**CTHT_0028540 – AMP-dependent synthetase/ligase domain-containing protein, Chaetomium thermophilum**

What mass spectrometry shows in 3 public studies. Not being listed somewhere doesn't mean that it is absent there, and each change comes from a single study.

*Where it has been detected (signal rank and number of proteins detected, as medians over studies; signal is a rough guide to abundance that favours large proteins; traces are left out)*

- mycelium — #1200 of 3700 (1 study)
- cultured cells — #1800 of 5000 (1 study)

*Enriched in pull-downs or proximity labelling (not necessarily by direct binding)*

- SND3-TwinStrep/CCDC47-FLAG pull-down vs wild-type control pull-down, both in the ribosome-pellet fraction [ribosome-pellet fraction of anti-FLAG pull-downs from Chaetomium thermophilum membranes]: quantified only in SND3/CCDC47 pellet (n=4)